Title: Dmel\CG4594 (Enoyl-CoA delta isomerase 1, mitochondrial), Drosophila melanogaster [Q9VL67]

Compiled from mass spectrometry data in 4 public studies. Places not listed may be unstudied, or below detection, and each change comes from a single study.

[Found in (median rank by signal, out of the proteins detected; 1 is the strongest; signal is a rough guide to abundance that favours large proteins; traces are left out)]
* midgut  rank 1400 of 2400 (1 study)
* prepupa  rank 4800 of 6900 (1 study)

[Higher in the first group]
* dissected guts of adult male Drosophila melanogaster | P. entomophila infection (16 h) vs uninfected | 2.2× (n=5)
* whole third instar Drosophila melanogaster larvae | POLγ exonuclease-deficient mtDNA mutator vs tamas wild-type control | 1.6× (n=4)